Title: Particulate metabolites after 96 h versus immediately after labelled homarine addition, equatorial Pacific near 2.6°N

Equatorial Pacific surface seawater was spiked with 90 nM 13C7,15N-homarine and either filtered at once or incubated for 96 h in bottles under controlled light and temperature. Particulate material on 0.22 µm filters was analysed with a targeted HILIC LC-MS panel. Bacteria break homarine down via N-methylglutamate to glutamate.

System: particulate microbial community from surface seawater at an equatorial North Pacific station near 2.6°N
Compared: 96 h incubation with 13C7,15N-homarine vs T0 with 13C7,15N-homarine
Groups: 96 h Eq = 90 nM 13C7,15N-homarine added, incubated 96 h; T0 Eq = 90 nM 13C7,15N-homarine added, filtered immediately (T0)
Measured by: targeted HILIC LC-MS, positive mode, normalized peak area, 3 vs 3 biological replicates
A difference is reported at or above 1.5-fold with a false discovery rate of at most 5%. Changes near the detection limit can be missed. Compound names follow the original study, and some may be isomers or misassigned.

Of 13 compounds tested, 9 were higher and none lower in “96 h Eq” than in “T0 Eq”.

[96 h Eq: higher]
Name	Fold	Consistent replicates
Phenylalanine	6.2x	3/3
Lysine	6x	3/3
Arginine	4.5x	3/3
Tyrosine	3.7x	3/3
Tryptophan	3.1x	3/3
Proline	2.9x	3/3
Citrulline	2.8x	3/3
Glutamic acid	2.7x	3/3
Serine	2x	3/3

Nearly all measured amino acids increase together after 96 h, including aromatic and basic amino acids as well as glutamate, which points to a general accumulation of particulate material rather than a single pathway. Homarine itself changes little. No homarine-free bottle was incubated, so the effect of homarine cannot be separated from that of the incubation.